== Effect of the TDO2 inhibitor 680C91 on tryptophan metabolites in suspension-grown human BT549 breast cancer cells ==

BT549 triple-negative breast cancer cells were grown in forced suspension, a condition that increases TDO2 expression. They were then treated with 10 µM 680C91 or DMSO vehicle for 48 hours. 680C91 selectively inhibits tryptophan 2,3-dioxygenase (TDO2), the enzyme that converts tryptophan to N-formylkynurenine, the precursor of kynurenine. It does not inhibit IDO1.

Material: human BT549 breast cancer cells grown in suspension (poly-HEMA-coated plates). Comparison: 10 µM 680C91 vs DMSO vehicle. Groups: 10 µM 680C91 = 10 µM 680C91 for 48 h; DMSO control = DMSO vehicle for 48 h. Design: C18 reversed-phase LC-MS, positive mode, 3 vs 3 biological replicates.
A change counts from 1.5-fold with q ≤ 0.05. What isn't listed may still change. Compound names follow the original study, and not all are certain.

Of 16 compounds tested, none was higher and 2 lower in “10 µM 680C91” than in “DMSO control”.

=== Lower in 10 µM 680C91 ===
metabolite	fold
Kynurenine or Formyl-5-hydroxykynurenamine	14-fold
N-Formylkynurenine	11-fold

N-formylkynurenine, the product of the step that TDO2 catalyses, and kynurenine, which is formed from it, are lower. Kynurenine cannot be distinguished from the isobaric formyl-5-hydroxykynurenamine with this method.